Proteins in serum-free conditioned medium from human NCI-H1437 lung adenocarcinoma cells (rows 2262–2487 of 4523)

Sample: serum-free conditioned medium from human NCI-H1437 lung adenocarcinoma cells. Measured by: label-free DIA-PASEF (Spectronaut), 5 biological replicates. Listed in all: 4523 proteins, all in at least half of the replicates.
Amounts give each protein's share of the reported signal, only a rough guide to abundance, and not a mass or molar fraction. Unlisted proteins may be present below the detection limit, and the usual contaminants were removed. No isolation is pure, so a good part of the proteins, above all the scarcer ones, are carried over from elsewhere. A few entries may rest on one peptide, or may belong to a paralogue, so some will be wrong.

VPS26B (Vacuolar protein sorting-associated protein 26B)  40 ppm, annotated in: cytoplasm and membrane
SLC2A1 (Solute carrier family 2, facilitated glucose transporter member 1)  40 ppm, annotated in: cell membrane and melanosome
STX7 (Syntaxin-7)  40 ppm, annotated in: early endosome membrane
RPIA (Ribose-5-phosphate isomerase)  40 ppm
NPTN (Neuroplastin)  40 ppm, annotated in: cell membrane and postsynaptic density
CIB1 (Calcium and integrin-binding protein 1)  40 ppm, annotated in: membrane and cell membrane
SLC27A4 (Long-chain fatty acid transport protein 4)  40 ppm, annotated in: endoplasmic reticulum
CHD1L (Chromodomain-helicase-DNA-binding protein 1-like)  40 ppm, annotated in: nucleus and chromosome
SH3BP2 (SH3 domain-binding protein 2)  40 ppm
RFC5 (Replication factor C subunit 5)  40 ppm, annotated in: nucleus
DNAJC2 (DnaJ homolog subfamily C member 2)  40 ppm, annotated in: nucleus and cytoplasm
SRRM2 (Serine/arginine repetitive matrix protein 2)  40 ppm, annotated in: nucleus
BRK1 (Protein BRICK1)  40 ppm, annotated in: cytoplasm and cytoskeleton
ACP5 (Tartrate-resistant acid phosphatase type 5)  40 ppm, annotated in: lysosome
BABAM1 (BRISC and BRCA1-A complex member 1)  39 ppm, annotated in: cytoplasm and nucleus
AIF1L (Allograft inflammatory factor 1-like)  39 ppm, annotated in: cytoplasm and cytoskeleton
EPS15L1 (Epidermal growth factor receptor substrate 15-like 1)  39 ppm, annotated in: cell membrane and nucleus
KRAS (GTPase KRas)  39 ppm, annotated in: cell membrane and endomembrane system
RELA (Transcription factor p65)  39 ppm, annotated in: nucleus and cytoplasm
HNRNPA0 (Heterogeneous nuclear ribonucleoprotein A0)  39 ppm, annotated in: nucleus
SMC3 (Structural maintenance of chromosomes protein 3)  39 ppm, annotated in: nucleus and chromosome
GALNT18 (Polypeptide N-acetylgalactosaminyltransferase 18)  39 ppm, annotated in: Golgi
CUL2 (Cullin-2)  39 ppm, annotated in: nucleus
DCBLD1 (Discoidin, CUB and LCCL domain-containing protein 1)  39 ppm, annotated in: membrane
MRI1 (Methylthioribose-1-phosphate isomerase)  39 ppm, annotated in: nucleus and cytoplasm
CA11 (Carbonic anhydrase-related protein 11)  39 ppm, annotated in: secreted
CCDC97 (Coiled-coil domain-containing protein 97)  39 ppm, annotated in: nucleus
GEMIN6 (Gem-associated protein 6)  39 ppm, annotated in: nucleus and nucleoplasm
ZFR (Zinc finger RNA-binding protein)  39 ppm, annotated in: nucleus and cytoplasm
P3H1 (Prolyl 3-hydroxylase 1)  39 ppm, annotated in: endoplasmic reticulum and secreted
FAM50A (Protein FAM50A)  39 ppm, annotated in: nucleus
P4HA1 (Prolyl 4-hydroxylase subunit alpha-1)  39 ppm, annotated in: endoplasmic reticulum
LIN7C (Protein lin-7 homolog C)  39 ppm, annotated in: cell membrane and basolateral cell membrane
UBE2S (Ubiquitin-conjugating enzyme E2 S)  39 ppm
RPA2 (Replication protein A 32 kDa subunit)  39 ppm, annotated in: nucleus and pml body
INHA (Inhibin alpha chain)  39 ppm, annotated in: secreted
ADO (2-aminoethanethiol dioxygenase)  39 ppm
XPO5 (Exportin-5)  39 ppm, annotated in: nucleus and cytoplasm
TPM1 (Tropomyosin alpha-1 chain)  39 ppm, annotated in: cytoplasm and cytoskeleton
DLG1 (Disks large homolog 1)  39 ppm, annotated in: cell membrane and basolateral cell membrane
TSC22D2 (TSC22 domain family protein 2)  39 ppm
PCBD2 (Pterin-4-alpha-carbinolamine dehydratase 2)  39 ppm
CUX1 (Homeobox protein cut-like 1)  38 ppm, annotated in: nucleus
COA4 (Cytochrome c oxidase assembly factor 4 homolog, mitochondrial)  38 ppm, annotated in: mitochondrion
FBLN5 (Fibulin-5)  38 ppm, annotated in: secreted and extracellular space
DHCR7 (7-dehydrocholesterol reductase)  38 ppm, annotated in: endoplasmic reticulum
SCAMP3 (Secretory carrier-associated membrane protein 3)  38 ppm, annotated in: membrane
SHCBP1 (SHC SH2 domain-binding protein 1)  38 ppm, annotated in: midbody and cytoplasm
UBA6 (Ubiquitin-like modifier-activating enzyme 6)  38 ppm
TKFC (Triokinase/FMN cyclase)  38 ppm
XPO7 (Exportin-7)  38 ppm, annotated in: cytoplasm and nucleus
EHD3 (EH domain-containing protein 3)  38 ppm, annotated in: recycling endosome membrane and cell membrane
PRPF8 (Pre-mRNA-processing-splicing factor 8)  38 ppm, annotated in: nucleus
PURA (Transcriptional activator protein Pur-alpha)  38 ppm, annotated in: nucleus
GALK1 (Galactokinase)  38 ppm
GINS1 (DNA replication complex GINS protein PSF1)  38 ppm, annotated in: nucleus and chromosome
DLAT (Dihydrolipoyllysine-residue acetyltransferase component of pyruvate dehydrogenase complex, mitochondrial)  38 ppm, annotated in: mitochondrion
SIRPA (Tyrosine-protein phosphatase non-receptor type substrate 1)  38 ppm, annotated in: membrane
TPP2 (Tripeptidyl-peptidase 2)  38 ppm, annotated in: cytoplasm and nucleus
PRRC1 (Protein PRRC1)  38 ppm, annotated in: Golgi and cytoplasm
RRBP1 (Ribosome-binding protein 1)  38 ppm, annotated in: endoplasmic reticulum
UMPS (Uridine 5'-monophosphate synthase)  38 ppm
PPP6R3 (Serine/threonine-protein phosphatase 6 regulatory subunit 3)  38 ppm, annotated in: cytoplasm and nucleus
KMT2A (Histone-lysine N-methyltransferase 2A)  38 ppm, annotated in: nucleus
RBM12 (RNA-binding protein 12)  38 ppm, annotated in: nucleus
SPPL2C (Signal peptide peptidase-like 2C)  38 ppm, annotated in: endoplasmic reticulum
ABRAXAS2 (BRISC complex subunit Abraxas 2)  38 ppm, annotated in: cytoplasm and nucleus
CST6 (Cystatin-M)  38 ppm, annotated in: secreted
NCCRP1 (F-box only protein 50)  38 ppm, annotated in: cytoplasm
COPRS (Coordinator of PRMT5 and differentiation stimulator)  38 ppm, annotated in: nucleus
CRYZL1 (Quinone oxidoreductase-like protein 1)  38 ppm, annotated in: early endosome
PACSIN3 (Protein kinase C and casein kinase substrate in neurons protein 3)  38 ppm, annotated in: cytoplasm and cell membrane
HIBCH (3-hydroxyisobutyryl-CoA hydrolase, mitochondrial)  38 ppm, annotated in: mitochondrion
ARL3 (ADP-ribosylation factor-like protein 3)  38 ppm, annotated in: Golgi and cytoplasm
PSME4 (Proteasome activator complex subunit 4)  38 ppm, annotated in: cytoplasm and cytosol
SART1 (U4/U6.U5 tri-snRNP-associated protein 1)  38 ppm, annotated in: nucleus
AAMP (Angio-associated migratory cell protein)  38 ppm, annotated in: cell membrane and cytoplasm
TRNT1 (CCA tRNA nucleotidyltransferase 1, mitochondrial)  38 ppm, annotated in: mitochondrion and cytoplasm
DDAH2 (Putative hydrolase DDAH2)  37 ppm, annotated in: cytoplasm and mitochondrion
TNFSF10 (Tumor necrosis factor ligand superfamily member 10)  37 ppm, annotated in: cell membrane and secreted
TM9SF3 (Transmembrane 9 superfamily member 3)  37 ppm, annotated in: membrane
ABCF2 (ATP-binding cassette sub-family F member 2)  37 ppm
GNA13 (Guanine nucleotide-binding protein subunit alpha-13)  37 ppm, annotated in: cell membrane and melanosome
WIPF2 (WAS/WASL-interacting protein family member 2)  37 ppm, annotated in: cytoplasm and cytoskeleton
MFGE8 (Lactadherin)  37 ppm, annotated in: membrane and secreted
SDHB (Succinate dehydrogenase [ubiquinone] iron-sulfur subunit, mitochondrial)  37 ppm, annotated in: mitochondrion
LYPD6B (Ly6/PLAUR domain-containing protein 6B)  37 ppm, annotated in: cell membrane
MEAK7 (MTOR-associated protein MEAK7)  37 ppm, annotated in: membrane and cytoplasm
PDE12 (2',5'-phosphodiesterase 12)  37 ppm, annotated in: mitochondrion
TOR4A (Torsin-4A)  37 ppm, annotated in: membrane
SNRNP40 (U5 small nuclear ribonucleoprotein 40 kDa protein)  37 ppm, annotated in: nucleus
TOR1AIP2 (Torsin-1A-interacting protein 2)  37 ppm, annotated in: endoplasmic reticulum and nucleus
CALB2 (Calretinin)  37 ppm, annotated in: synapse and cell projection
PTPRJ (Receptor-type tyrosine-protein phosphatase eta)  37 ppm, annotated in: cell membrane and cell projection
LRIG1 (Leucine-rich repeats and immunoglobulin-like domains protein 1)  37 ppm, annotated in: cell membrane
DTD1 (D-aminoacyl-tRNA deacylase 1)  37 ppm, annotated in: nucleus and cytoplasm
C11orf68 (UPF0696 protein C11orf68)  37 ppm
PDCL3 (Phosducin-like protein 3)  37 ppm, annotated in: cytoplasm and perinuclear region
GNB4 (Guanine nucleotide-binding protein subunit beta-4)  37 ppm
CKS1B (Cyclin-dependent kinases regulatory subunit 1)  37 ppm
FBL (rRNA 2'-O-methyltransferase fibrillarin)  37 ppm, annotated in: nucleus and nucleolus
CHST3 (Carbohydrate sulfotransferase 3)  37 ppm, annotated in: Golgi
WDR89 (WD repeat-containing protein 89)  37 ppm
ARMC1 (Armadillo repeat-containing protein 1)  37 ppm, annotated in: cytoplasm and mitochondrion
UTP4 (U3 small nucleolar RNA-associated protein 4 homolog)  37 ppm, annotated in: nucleus and nucleolus
TACO1 (Translational activator of cytochrome c oxidase 1)  37 ppm, annotated in: mitochondrion
RPL38 (Large ribosomal subunit protein eL38)  36 ppm, annotated in: cytoplasm
SAR1A (Small COPII coat GTPase SAR1A)  36 ppm, annotated in: endoplasmic reticulum and Golgi
OTUD6B (Deubiquitinase OTUD6B)  36 ppm
PGGT1B (Geranylgeranyl transferase type-1 subunit beta)  36 ppm
PDHA1 (Pyruvate dehydrogenase E1 component subunit alpha, somatic form, mitochondrial)  36 ppm, annotated in: mitochondrion
CD58 (Lymphocyte function-associated antigen 3)  36 ppm, annotated in: cell membrane
NCAPD2 (Condensin complex subunit 1)  36 ppm, annotated in: nucleus and cytoplasm
REEP5 (Receptor expression-enhancing protein 5)  36 ppm, annotated in: endoplasmic reticulum and sarcoplasmic reticulum membrane
CETN2 (Centrin-2)  36 ppm, annotated in: cytoplasm and cytoskeleton
RBBP5 (Retinoblastoma-binding protein 5)  36 ppm, annotated in: nucleus
RBM17 (Splicing factor 45)  36 ppm, annotated in: nucleus
EXOSC3 (Exosome complex component RRP40)  36 ppm, annotated in: cytoplasm and nucleus
CHRAC1 (Chromatin accessibility complex protein 1)  36 ppm, annotated in: nucleus
ARL2 (ADP-ribosylation factor-like protein 2)  36 ppm, annotated in: mitochondrion and cytoplasm
NUDT3 (Diphosphoinositol polyphosphate phosphohydrolase 1)  36 ppm, annotated in: cytoplasm and nucleus
GTF2A2 (Transcription initiation factor IIA subunit 2)  36 ppm, annotated in: nucleus
FAM177A1 (Protein FAM177A1)  36 ppm
DNM1L (Dynamin-1-like protein)  36 ppm, annotated in: cytoplasm and cytosol
CHMP2B (Charged multivesicular body protein 2b)  36 ppm, annotated in: cytoplasm and cytosol
MTMR2 (Phosphatidylinositol-3,5-bisphosphate 3-phosphatase MTMR2)  36 ppm, annotated in: cytoplasm and early endosome membrane
ANXA3 (Annexin A3)  36 ppm
POR (NADPH--cytochrome P450 reductase)  36 ppm, annotated in: endoplasmic reticulum
POLR2L (DNA-directed RNA polymerases I, II, and III subunit RPABC5)  36 ppm, annotated in: nucleus and nucleolus
SQOR (Sulfide:quinone oxidoreductase, mitochondrial)  36 ppm, annotated in: mitochondrion
OGFR (Opioid growth factor receptor)  36 ppm, annotated in: cytoplasm and nucleus
TIMM8A (Mitochondrial import inner membrane translocase subunit Tim8 A)  36 ppm, annotated in: mitochondrion
FAF1 (FAS-associated factor 1)  36 ppm, annotated in: nucleus
ATXN2 (Ataxin-2)  36 ppm, annotated in: cytoplasm
POSTN (Periostin)  36 ppm, annotated in: Golgi and secreted
ALDH1B1 (Aldehyde dehydrogenase X, mitochondrial)  36 ppm, annotated in: mitochondrion
ERBB2 (Receptor tyrosine-protein kinase erbB-2)  36 ppm, annotated in: cell membrane and cell projection
UBE2Z (Ubiquitin-conjugating enzyme E2 Z)  36 ppm, annotated in: cytoplasm and nucleus
NOLC1 (Nucleolar and coiled-body phosphoprotein 1)  36 ppm, annotated in: nucleus and nucleolus
OXSR1 (Serine/threonine-protein kinase OSR1)  36 ppm, annotated in: cytoplasm
HBS1L (HBS1-like protein)  36 ppm, annotated in: cytoplasm
PAWR (PRKC apoptosis WT1 regulator protein)  36 ppm, annotated in: cytoplasm and nucleus
POLR2H (DNA-directed RNA polymerases I, II, and III subunit RPABC3)  36 ppm, annotated in: nucleus and nucleolus
PSMG4 (Proteasome assembly chaperone 4)  36 ppm
GNG5 (Guanine nucleotide-binding protein G(I)/G(S)/G(O) subunit gamma-5)  36 ppm, annotated in: cell membrane
ITFG1 (T-cell immunomodulatory protein)  36 ppm, annotated in: secreted and membrane
LOXL1 (Lysyl oxidase homolog 1)  36 ppm, annotated in: secreted and extracellular space
VSTM2L (V-set and transmembrane domain-containing protein 2-like protein)  36 ppm
RPA1 (Replication protein A 70 kDa DNA-binding subunit)  36 ppm, annotated in: nucleus and pml body
IVD (Isovaleryl-CoA dehydrogenase, mitochondrial)  36 ppm, annotated in: mitochondrion
GSK3B (Glycogen synthase kinase-3 beta)  36 ppm, annotated in: cytoplasm and nucleus
MGAT4B (Alpha-1,3-mannosyl-glycoprotein 4-beta-N-acetylglucosaminyltransferase B)  36 ppm, annotated in: Golgi
BAG6 (Large proline-rich protein BAG6)  35 ppm, annotated in: cytoplasm and cytosol
SLC39A6 (Zinc transporter ZIP6)  35 ppm, annotated in: cell membrane and cell projection
DCUN1D5 (DCN1-like protein 5)  35 ppm, annotated in: nucleus and cytoplasm
MAGI3 (Membrane-associated guanylate kinase, WW and PDZ domain-containing protein 3)  35 ppm, annotated in: cell membrane and cell junction
SNCA (Alpha-synuclein)  35 ppm, annotated in: cytoplasm and membrane
RCCD1 (RCC1 domain-containing protein 1)  35 ppm, annotated in: chromosome
PPP1R12A (Protein phosphatase 1 regulatory subunit 12A)  35 ppm, annotated in: cytoplasm and cytoskeleton
SEC22B (Vesicle-trafficking protein SEC22b)  35 ppm, annotated in: endoplasmic reticulum and Golgi
ACSL3 (Fatty acid CoA ligase Acsl3)  35 ppm, annotated in: mitochondrion and peroxisome
SPNS1 (Protein spinster homolog 1)  35 ppm, annotated in: lysosome and mitochondrion
EPPK1 (Epiplakin)  35 ppm, annotated in: cytoplasm and cytoskeleton
COL11A1 (Collagen alpha-1(XI) chain)  35 ppm, annotated in: secreted and extracellular space
GFM1 (Elongation factor G, mitochondrial)  35 ppm, annotated in: mitochondrion
FOXK1 (Forkhead box protein K1)  35 ppm, annotated in: nucleus and cytoplasm
PAXX (Protein PAXX)  35 ppm, annotated in: nucleus and chromosome
NADSYN1 (Glutamine-dependent NAD(+) synthetase)  35 ppm
COMMD6 (COMM domain-containing protein 6)  35 ppm, annotated in: nucleus and cytoplasm
SLC16A13 (Monocarboxylate transporter 13)  35 ppm, annotated in: Golgi and cell membrane
USP24 (Ubiquitin carboxyl-terminal hydrolase 24)  35 ppm
NCAPH (Condensin complex subunit 2)  35 ppm, annotated in: nucleus and cytoplasm
MDP1 (Magnesium-dependent phosphatase 1)  35 ppm
USP39 (Ubiquitin carboxyl-terminal hydrolase 39)  35 ppm, annotated in: nucleus
FNTA (Protein farnesyltransferase/geranylgeranyltransferase type-1 subunit alpha)  35 ppm
FXN (Frataxin, mitochondrial)  35 ppm, annotated in: mitochondrion and cytoplasm
CSF1 (Macrophage colony-stimulating factor 1)  35 ppm, annotated in: cell membrane and secreted
PRSS8 (Prostasin)  35 ppm, annotated in: cell membrane and secreted
GOLGA3 (Golgin subfamily A member 3)  35 ppm, annotated in: cytoplasm and Golgi
NMD3 (60S ribosomal export protein NMD3)  34 ppm, annotated in: cytoplasm and nucleus
SPRYD4 (SPRY domain-containing protein 4)  34 ppm
SRSF6 (Serine/arginine-rich splicing factor 6)  34 ppm, annotated in: nucleus
MAPRE2 (Microtubule-associated protein RP/EB family member 2)  34 ppm, annotated in: cytoplasm and cytoskeleton
NOL11 (Nucleolar protein 11)  34 ppm, annotated in: nucleus and nucleolus
ALDOB (Fructose-bisphosphate aldolase B)  34 ppm, annotated in: cytoplasm and cytosol
IL6ST (Interleukin-6 receptor subunit beta)  34 ppm, annotated in: cell membrane and secreted
PSIP1 (PC4 and SFRS1-interacting protein)  34 ppm, annotated in: nucleus
ILKAP (Integrin-linked kinase-associated serine/threonine phosphatase 2C)  34 ppm, annotated in: cytoplasm
MGAT4A (Alpha-1,3-mannosyl-glycoprotein 4-beta-N-acetylglucosaminyltransferase A)  34 ppm, annotated in: Golgi and secreted
ASPSCR1 (Tether containing UBX domain for GLUT4)  34 ppm, annotated in: endomembrane system and endoplasmic reticulum
LUC7L2 (Putative RNA-binding protein Luc7-like 2)  34 ppm, annotated in: nucleus and nucleoplasm
HP1BP3 (Heterochromatin protein 1-binding protein 3)  34 ppm, annotated in: nucleus and chromosome
GET4 (Golgi to ER traffic protein 4 homolog)  34 ppm, annotated in: cytoplasm and cytosol
SLC7A6 (Y+L amino acid transporter 2)  34 ppm, annotated in: cell membrane
COPS3 (COP9 signalosome complex subunit 3)  34 ppm, annotated in: cytoplasm and nucleus
CPSF3 (Cleavage and polyadenylation specificity factor subunit 3)  34 ppm, annotated in: nucleus
DPCD (Protein DPCD)  34 ppm
RNF214 (RING finger protein 214)  34 ppm
HTRA2 (Serine protease HTRA2, mitochondrial)  34 ppm, annotated in: mitochondrion and endoplasmic reticulum
IGBP1 (Immunoglobulin-binding protein 1)  34 ppm, annotated in: cytoplasm
NECAP2 (Adaptin ear-binding coat-associated protein 2)  34 ppm, annotated in: cytoplasmic vesicle and clathrin-coated vesicle membrane
MOV10 (Helicase MOV-10)  34 ppm, annotated in: cytoplasm and p-body
EXOSC2 (Exosome complex component RRP4)  34 ppm, annotated in: cytoplasm and nucleus
NR2C2AP (Nuclear receptor 2C2-associated protein)  34 ppm, annotated in: nucleus
FUT3 (3-galactosyl-N-acetylglucosaminide 4-alpha-L-fucosyltransferase FUT3)  34 ppm, annotated in: Golgi
KIF2A (Kinesin-like protein KIF2A)  34 ppm, annotated in: cytoplasm and cytoskeleton
METTL5 (rRNA N(6)-adenosine-methyltransferase METTL5)  34 ppm, annotated in: nucleus and presynapse
ACBD3 (Golgi resident protein GCP60)  34 ppm, annotated in: Golgi and mitochondrion
BPHL (Serine hydrolase BPHL)  34 ppm, annotated in: mitochondrion
BCLAF1 (Bcl-2-associated transcription factor 1)  34 ppm, annotated in: cytoplasm and nucleus
USP9X (Ubiquitin carboxyl-terminal hydrolase 9X)  34 ppm, annotated in: cytoplasm and cytosol
MTA2 (Metastasis-associated protein MTA2)  34 ppm, annotated in: nucleus
ACAP2 (Arf-GAP with coiled-coil, ANK repeat and PH domain-containing protein 2)  34 ppm, annotated in: cell membrane and endosome membrane
HK2 (Hexokinase-2)  34 ppm, annotated in: mitochondrion and cytoplasm
NCBP2 (Nuclear cap-binding protein subunit 2)  34 ppm, annotated in: nucleus and cytoplasm
ARFGAP2 (ADP-ribosylation factor GTPase-activating protein 2)  34 ppm, annotated in: cytoplasm and Golgi
WASL (Actin nucleation-promoting factor WASL)  34 ppm, annotated in: cytoplasm and cytoskeleton
LRRFIP2 (Leucine-rich repeat flightless-interacting protein 2)  33 ppm
HADHB (Trifunctional enzyme subunit beta, mitochondrial)  33 ppm, annotated in: mitochondrion and endoplasmic reticulum
NUP214 (Nuclear pore complex protein Nup214)  33 ppm, annotated in: nucleus and nuclear pore complex
SCYL1 (N-terminal kinase-like protein)  33 ppm, annotated in: cytoplasm and cytoskeleton
WBP2 (WW domain-binding protein 2)  33 ppm, annotated in: cytoplasm and nucleus
ABCG2 (Broad substrate specificity ATP-binding cassette transporter ABCG2)  33 ppm, annotated in: cell membrane and apical cell membrane
PSMG1 (Proteasome assembly chaperone 1)  33 ppm, annotated in: cytoplasm and endoplasmic reticulum
POLD2 (DNA polymerase delta subunit 2)  33 ppm, annotated in: nucleus
EDC4 (Enhancer of mRNA-decapping protein 4)  33 ppm, annotated in: cytoplasm and p-body